## srpx, Sushi repeat-containing protein SRPX isoform X1 in Danio rerio

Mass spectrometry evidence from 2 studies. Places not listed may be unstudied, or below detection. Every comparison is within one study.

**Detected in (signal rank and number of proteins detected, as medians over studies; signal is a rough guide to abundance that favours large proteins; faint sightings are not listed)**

* PAC2 cells	no. 3700 of 6400 (1 study)
* larval trunk	no. 3800 of 5700 (1 study)

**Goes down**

* day 14 (stationary phase) vs day 8 (exponential phase), in zebrafish PAC2 embryonic cell line cultured cells: quantified only in day 8 (n=4)
* day 28 (late stationary phase) vs day 4 (early exponential phase), in zebrafish PAC2 embryonic cell line cultured cells: 7.5-fold (n=3)
* day 18 (early stationary phase) vs day 7 (mid-exponential phase), in zebrafish PAC2 embryonic cell line cultured cells: 5.2-fold (n=3)